**Sus scrofa XP_020941276.1 (histone-lysine N-methyltransferase SMYD1 isoform X1)**

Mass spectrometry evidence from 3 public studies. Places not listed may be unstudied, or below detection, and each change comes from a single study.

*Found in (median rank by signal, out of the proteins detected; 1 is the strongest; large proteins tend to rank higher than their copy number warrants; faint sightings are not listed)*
biceps femoris muscle  no. 160 of 910 (1 study)
triceps brachii muscle  no. 170 of 950 (1 study)
skeletal muscle (thigh)  no. 230 of 1700 (1 study)
skeletal muscle (upper arm)  no. 230 of 1600 (1 study)
skeletal muscle  no. 250 of 1800 (2 studies)
heart  no. 220 of 1300 (2 studies, 190 to 250)

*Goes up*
satellite cells isolated from skeletal muscle of 3-day-old pigs and expanded in culture | differentiated vs proliferating, DMD | quantified only in DMD differentiated (n=4)

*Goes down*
skeletal muscle of domestic pigs | DMD exon 52 deletion vs wild type, younger than 1 week | 1.7x (n=4)